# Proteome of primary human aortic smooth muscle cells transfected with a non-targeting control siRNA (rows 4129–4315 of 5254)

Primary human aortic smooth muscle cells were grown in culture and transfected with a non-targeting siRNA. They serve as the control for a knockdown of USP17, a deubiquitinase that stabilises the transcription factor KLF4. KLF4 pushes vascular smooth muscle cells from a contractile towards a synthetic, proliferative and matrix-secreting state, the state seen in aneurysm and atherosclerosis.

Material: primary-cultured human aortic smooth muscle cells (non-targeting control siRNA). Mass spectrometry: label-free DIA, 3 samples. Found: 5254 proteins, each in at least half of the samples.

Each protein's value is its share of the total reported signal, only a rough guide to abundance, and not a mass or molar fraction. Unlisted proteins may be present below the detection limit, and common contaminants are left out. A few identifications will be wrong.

Protein FAM177A1 (FAM177A1) [Q8N128]: 14 ppm; Solute carrier family 38 member 10 (SLC38A10) [Q9HBR0]: 14 ppm; Latent-transforming growth factor beta-binding protein 3 (LTBP3) [Q9NS15]: 14 ppm; Rho GTPase-activating protein 12 (ARHGAP12) [Q8IWW6]: 14 ppm; Disintegrin and metalloproteinase domain-containing protein 15 (ADAM15) [Q13444]: 14 ppm; Cohesin subunit SA-2 (STAG2) [Q8N3U4]: 14 ppm; Centrosomal protein 43 (CEP43) [O95684]: 14 ppm; DNA mismatch repair protein Msh6 (MSH6) [P52701]: 14 ppm; Cyclin-H (CCNH) [P51946]: 14 ppm; Mesoderm induction early response protein 1 (MIER1) [Q8N108]: 14 ppm, found in 2 of 3; Lysine-specific demethylase 3B (KDM3B) [Q7LBC6]: 14 ppm; Metaxin-1 (MTX1) [Q13505]: 14 ppm; [F-actin]-monooxygenase MICAL3 (MICAL3) [Q7RTP6]: 14 ppm; Caspase-7 (CASP7) [P55210]: 14 ppm; Kinesin-like protein KIF23 (KIF23) [Q02241]: 14 ppm; Tuftelin (TUFT1) [Q9NNX1]: 14 ppm; Ubiquitin-like protein 4A (UBL4A) [P11441]: 14 ppm; Sulfiredoxin-1 (SRXN1) [Q9BYN0]: 14 ppm; Protein unc-119 homolog B (UNC119B) [A6NIH7]: 14 ppm; 2-amino-3-ketobutyrate coenzyme A ligase, mitochondrial (GCAT) [O75600]: 14 ppm, found in 2 of 3; Neurofibromin (NF1) [P21359]: 14 ppm; Gamma-aminobutyric acid receptor-associated protein-like 2 (GABARAPL2) [P60520]: 14 ppm; Progesterone-induced-blocking factor 1 (PIBF1) [Q8WXW3]: 14 ppm; Large ribosomal subunit protein uL3m (MRPL3) [P09001]: 14 ppm; Protein unc-13 homolog B (UNC13B) [O14795]: 14 ppm; DNA excision repair protein ERCC-1 (ERCC1) [P07992]: 14 ppm; Myelin expression factor 2 (MYEF2) [Q9P2K5]: 14 ppm.
Zinc finger CCCH-type with G patch domain-containing protein (ZGPAT) [Q8N5A5]: 14 ppm; Golgi SNAP receptor complex member 2 (GOSR2) [O14653]: 14 ppm; Methylated-DNA--protein-cysteine methyltransferase (MGMT) [P16455]: 14 ppm; F-box only protein 7 (FBXO7) [Q9Y3I1]: 14 ppm; Ribosomal RNA-processing protein 7 homolog A (RRP7A) [Q9Y3A4]: 14 ppm; Coiled-coil domain-containing protein 43 (CCDC43) [Q96MW1]: 14 ppm; Pumilio homolog 3 (PUM3) [Q15397]: 14 ppm, found in 2 of 3; Ribonuclease H2 subunit A (RNASEH2A) [O75792]: 14 ppm; Formin-like protein 3 (FMNL3) [Q8IVF7]: 14 ppm; Kinetochore protein Spc24 (SPC24) [Q8NBT2]: 14 ppm; Nucleotide exchange factor SIL1 (SIL1) [Q9H173]: 14 ppm, found in 2 of 3; WD repeat domain phosphoinositide-interacting protein 1 (WIPI1) [Q5MNZ9]: 14 ppm; Protein transport protein Sec24B (SEC24B) [O95487]: 14 ppm; Cyclin-dependent kinase 6 (CDK6) [Q00534]: 14 ppm; Microtubule nucleation factor SSNA1 (SSNA1) [O43805]: 14 ppm; Reticulophagy regulator 3 (RETREG3) [Q86VR2]: 14 ppm; Fos-related antigen 1 (FOSL1) [P15407]: 14 ppm; RNA 3'-terminal phosphate cyclase-like protein (RCL1) [Q9Y2P8]: 14 ppm, found in 2 of 3; Echinoderm microtubule-associated protein-like 2 (EML2) [O95834]: 14 ppm; Splicing factor ESS-2 homolog (ESS2) [Q96DF8]: 14 ppm; Glutamine-dependent NAD(+) synthetase (NADSYN1) [Q6IA69]: 14 ppm; RNA-binding protein 33 (RBM33) [Q96EV2]: 14 ppm, found in 2 of 3; Proteasome subunit beta type-8 (PSMB8) [P28062]: 14 ppm; StAR-related lipid transfer protein 7, mitochondrial (STARD7) [Q9NQZ5]: 14 ppm; Endonuclease G, mitochondrial (ENDOG) [Q14249]: 14 ppm; GTPase NRas (NRAS) [P01111]: 14 ppm; Glial fibrillary acidic protein (GFAP) [P14136]: 14 ppm, found in 2 of 3.
HIG1 domain family member 1A, mitochondrial (HIGD1A) [Q9Y241]: 14 ppm; Phytanoyl-CoA dioxygenase domain-containing protein 1 (PHYHD1) [Q5SRE7]: 14 ppm, found in 2 of 3; Kinetochore-associated protein NSL1 homolog (NSL1) [Q96IY1]: 14 ppm; Iron-sulfur cluster assembly factor IBA57, mitochondrial (IBA57) [Q5T440]: 14 ppm; Calpain-9 (CAPN9) [O14815]: 14 ppm; Bifunctional coenzyme A synthase (COASY) [Q13057]: 14 ppm; Desmoplakin (DSP) [P15924]: 14 ppm; Proliferation marker protein Ki-67 (MKI67) [P46013]: 14 ppm, found in 2 of 3; FAST kinase domain-containing protein 2, mitochondrial (FASTKD2) [Q9NYY8]: 14 ppm; Chromosome-associated kinesin KIF4A (KIF4A) [O95239]: 14 ppm; U8 snoRNA-decapping enzyme (NUDT16) [Q96DE0]: 14 ppm; Zinc finger protein 579 (ZNF579) [Q8NAF0]: 14 ppm, found in 2 of 3; Serine/threonine-protein kinase PAK 4 (PAK4) [O96013]: 14 ppm; Endoplasmic reticulum aminopeptidase 2 (ERAP2) [Q6P179]: 14 ppm, found in 2 of 3; C2 domain-containing protein 2 (C2CD2) [Q9Y426]: 14 ppm; Beta-soluble NSF attachment protein (NAPB) [Q9H115]: 14 ppm; 2-5A-dependent ribonuclease (RNASEL) [Q05823]: 14 ppm; Thiamine-triphosphatase (THTPA) [Q9BU02]: 14 ppm; Translation initiation factor IF-2, mitochondrial (MTIF2) [P46199]: 14 ppm; Acyl-CoA:lysophosphatidylglycerol acyltransferase 1 (LPGAT1) [Q92604]: 14 ppm; WD repeat-containing protein 7 (WDR7) [Q9Y4E6]: 14 ppm; LIM domain-containing protein ajuba (AJUBA) [Q96IF1]: 14 ppm; Golgi phosphoprotein 3-like (GOLPH3L) [Q9H4A5]: 14 ppm; GPI ethanolamine phosphate transferase 2, catalytic subunit (PIGG) [Q5H8A4]: 14 ppm, found in 2 of 3; Vitamin K-dependent gamma-carboxylase (GGCX) [P38435]: 14 ppm, found in 2 of 3; F-box-like/WD repeat-containing protein TBL1X (TBL1X) [O60907]: 14 ppm; Protein YIF1B (YIF1B) [Q5BJH7]: 14 ppm.
Centrin-1 (CETN1) [Q12798]: 13 ppm, found in 2 of 3; TNF receptor-associated factor 3 (TRAF3) [Q13114]: 13 ppm; Haloacid dehalogenase-like hydrolase domain-containing 5 (HDHD5) [Q9BXW7]: 13 ppm, found in 2 of 3; Protein FAM50B (FAM50B) [Q9Y247]: 13 ppm, found in 2 of 3; Protein PALS1 (PALS1) [Q8N3R9]: 13 ppm; Endoplasmic reticulum-Golgi intermediate compartment protein 3 (ERGIC3) [Q9Y282]: 13 ppm; A-kinase anchor protein 8-like (AKAP8L) [Q9ULX6]: 13 ppm, found in 2 of 3; NAD kinase (NADK) [O95544]: 13 ppm; Small nuclear ribonucleoprotein E (SNRPE) [P62304]: 13 ppm; BLOC-2 complex member HPS5 (HPS5) [Q9UPZ3]: 13 ppm; ATP-dependent DNA/RNA helicase DHX36 (DHX36) [Q9H2U1]: 13 ppm, found in 2 of 3; Transducin-like enhancer protein 4 (TLE4) [Q04727]: 13 ppm; WD repeat-containing protein 91 (WDR91) [A4D1P6]: 13 ppm; Adhesion G protein-coupled receptor L2 (ADGRL2) [O95490]: 13 ppm, found in 2 of 3; Casein kinase II subunit beta (CSNK2B) [P67870]: 13 ppm; Vesicle transport protein SFT2C (SFT2D3) [Q587I9]: 13 ppm; Calcyphosin (CAPS) [Q13938]: 13 ppm; Ufm1-specific protease 2 (UFSP2) [Q9NUQ7]: 13 ppm; E3 ubiquitin-protein ligase XIAP (XIAP) [P98170]: 13 ppm; Guanine nucleotide exchange factor VAV2 (VAV2) [P52735]: 13 ppm; Serine/Arginine-related protein 53 (RSRC1) [Q96IZ7]: 13 ppm; BCL2/adenovirus E1B 19 kDa protein-interacting protein 2 (BNIP2) [Q12982]: 13 ppm, found in 2 of 3; Cyclin-G-associated kinase (GAK) [O14976]: 13 ppm; Conserved oligomeric Golgi complex subunit 8 (COG8) [Q96MW5]: 13 ppm; Apoptotic protease-activating factor 1 (APAF1) [O14727]: 13 ppm; Ubiquitin-like modifier-activating enzyme 5 (UBA5) [Q9GZZ9]: 13 ppm, found in 2 of 3; Transmembrane protein 200A (TMEM200A) [Q86VY9]: 13 ppm.
Something about silencing protein 10 (UTP3) [Q9NQZ2]: 13 ppm; R3H domain-containing protein 1 (R3HDM1) [Q15032]: 13 ppm; RNA helicase aquarius (AQR) [O60306]: 13 ppm; Cyclin-K (CCNK) [O75909]: 13 ppm, found in 2 of 3; ATPase MORC2 (MORC2) [Q9Y6X9]: 13 ppm; AP-4 complex subunit mu-1 (AP4M1) [O00189]: 13 ppm; Estradiol 17-beta-dehydrogenase 11 (HSD17B11) [Q8NBQ5]: 13 ppm; Putative RNA-binding protein Luc7-like 1 (LUC7L) [Q9NQ29]: 13 ppm, found in 2 of 3; 2-oxoisovalerate dehydrogenase subunit beta, mitochondrial (BCKDHB) [P21953]: 13 ppm; D-glucuronyl C5-epimerase (GLCE) [O94923]: 13 ppm; Neuronal calcium sensor 1 (NCS1) [P62166]: 13 ppm; Regulation of nuclear pre-mRNA domain-containing protein 2 (RPRD2) [Q5VT52]: 13 ppm; Stomatin-like protein 1 (STOML1) [Q9UBI4]: 13 ppm; Mitogen-activated protein kinase kinase kinase 7 (MAP3K7) [O43318]: 13 ppm; Tumor necrosis factor receptor superfamily member 10D (TNFRSF10D) [Q9UBN6]: 13 ppm; Receptor tyrosine-protein kinase erbB-2 (ERBB2) [P04626]: 13 ppm; Chromodomain-helicase-DNA-binding protein 8 (CHD8) [Q9HCK8]: 13 ppm; Transmembrane protein 223 (TMEM223) [A0PJW6]: 13 ppm; Protein jagged-1 (JAG1) [P78504]: 13 ppm; Protein ARK2N (ARK2N) [Q96B23]: 13 ppm; CCR4-NOT transcription complex subunit 10 (CNOT10) [Q9H9A5]: 13 ppm; Hamartin (TSC1) [Q92574]: 13 ppm; Gamma-tubulin complex component 3 (TUBGCP3) [Q96CW5]: 13 ppm; Phenazine biosynthesis-like domain-containing protein (PBLD) [P30039]: 13 ppm; Mitotic deacetylase-associated SANT domain protein (MIDEAS) [Q6PJG2]: 13 ppm; Mitochondrial import receptor subunit TOM20 homolog (TOMM20) [Q15388]: 13 ppm; GRIP and coiled-coil domain-containing protein 2 (GCC2) [Q8IWJ2]: 13 ppm.
RAC-gamma serine/threonine-protein kinase (AKT3) [Q9Y243]: 13 ppm; Replication protein A 14 kDa subunit (RPA3) [P35244]: 13 ppm; REST corepressor 3 (RCOR3) [Q9P2K3]: 13 ppm; HAUS augmin-like complex subunit 5 (HAUS5) [O94927]: 13 ppm, found in 2 of 3; Plexin-D1 (PLXND1) [Q9Y4D7]: 13 ppm; Heterogeneous nuclear ribonucleoprotein L-like (HNRNPLL) [Q8WVV9]: 13 ppm; Cotranscriptional regulator ARB2A (ARB2A) [Q8WUF8]: 13 ppm; GATOR2 complex protein MIOS (MIOS) [Q9NXC5]: 13 ppm; CDKN2A-interacting protein (CDKN2AIP) [Q9NXV6]: 13 ppm; Bromodomain-containing protein 3 (BRD3) [Q15059]: 13 ppm, found in 2 of 3; Ras association domain-containing protein 8 (RASSF8) [Q8NHQ8]: 13 ppm; Rapamycin-insensitive companion of mTOR (RICTOR) [Q6R327]: 13 ppm; Mitofusin-1 (MFN1) [Q8IWA4]: 13 ppm; Golgi-associated plant pathogenesis-related protein 1 (GLIPR2) [Q9H4G4]: 13 ppm; Argininosuccinate synthase (ASS1) [P00966]: 13 ppm, found in 2 of 3; Probable ATP-dependent RNA helicase DHX37 (DHX37) [Q8IY37]: 13 ppm; Aryl hydrocarbon receptor (AHR) [P35869]: 13 ppm; Centrosomal protein of 41 kDa (CEP41) [Q9BYV8]: 13 ppm; tRNA (guanine(10)-N(2))-methyltransferase TRMT11 (TRMT11) [Q7Z4G4]: 13 ppm; Ubiquitin-conjugating enzyme E2 variant 3 (UEVLD) [Q8IX04]: 13 ppm; Outer dense fiber protein 2 (ODF2) [Q5BJF6]: 13 ppm; Integrin alpha-11 (ITGA11) [Q9UKX5]: 13 ppm, found in 2 of 3; Endoplasmic reticulum-Golgi intermediate compartment protein 2 (ERGIC2) [Q96RQ1]: 13 ppm, found in 2 of 3; Thioredoxin-related transmembrane protein 4 (TMX4) [Q9H1E5]: 13 ppm, found in 2 of 3; RNA polymerase-associated protein CTR9 homolog (CTR9) [Q6PD62]: 13 ppm, found in 2 of 3; N-acetylglucosamine-6-phosphate deacetylase (AMDHD2) [Q9Y303]: 13 ppm; Myotubularin-related protein 10 (MTMR10) [Q9NXD2]: 13 ppm.
Protein RRP5 homolog (PDCD11) [Q14690]: 13 ppm; SID1 transmembrane family member 2 (SIDT2) [Q8NBJ9]: 13 ppm; Exosome complex component RRP45 (EXOSC9) [Q06265]: 12 ppm, found in 2 of 3; Cell growth-regulating nucleolar protein (LYAR) [Q9NX58]: 12 ppm; Protein deacetylase HDAC6 (HDAC6) [Q9UBN7]: 12 ppm; tRNA (guanine(27)-N(2))-dimethyltransferase (TRMT1L) [Q7Z2T5]: 12 ppm; Dedicator of cytokinesis protein 11 (DOCK11) [Q5JSL3]: 12 ppm; Gamma-tubulin complex component 6 (TUBGCP6) [Q96RT7]: 12 ppm; Centromere protein V (CENPV) [Q7Z7K6]: 12 ppm, found in 2 of 3; Histone acetyltransferase type B catalytic subunit (HAT1) [O14929]: 12 ppm, found in 2 of 3; All-trans-retinol 13,14-reductase (RETSAT) [Q6NUM9]: 12 ppm; sn-1-specific diacylglycerol lipase ABHD11 (ABHD11) [Q8NFV4]: 12 ppm, found in 2 of 3; Serine/threonine-protein phosphatase 6 regulatory ankyrin repeat subunit A (ANKRD28) [O15084]: 12 ppm; E3 ubiquitin-protein ligase RING1 (RING1) [Q06587]: 12 ppm; Remodeling and spacing factor 1 (RSF1) [Q96T23]: 12 ppm; Fibulin-1 (FBLN1) [P23142]: 12 ppm; Protein HEG homolog 1 (HEG1) [Q9ULI3]: 12 ppm; ATP synthase mitochondrial F1 complex assembly factor 1 (ATPAF1) [Q5TC12]: 12 ppm; Glycogen synthase kinase-3 alpha (GSK3A) [P49840]: 12 ppm; Brefeldin A-inhibited guanine nucleotide-exchange protein 1 (ARFGEF1) [Q9Y6D6]: 12 ppm; Conserved oligomeric Golgi complex subunit 7 (COG7) [P83436]: 12 ppm; Conserved oligomeric Golgi complex subunit 3 (COG3) [Q96JB2]: 12 ppm; Refilin-A (RFLNA) [Q6ZTI6]: 12 ppm; Sodium/hydrogen exchanger 6 (SLC9A6) [Q92581]: 12 ppm; Peroxisomal targeting signal 1 receptor (PEX5) [P50542]: 12 ppm.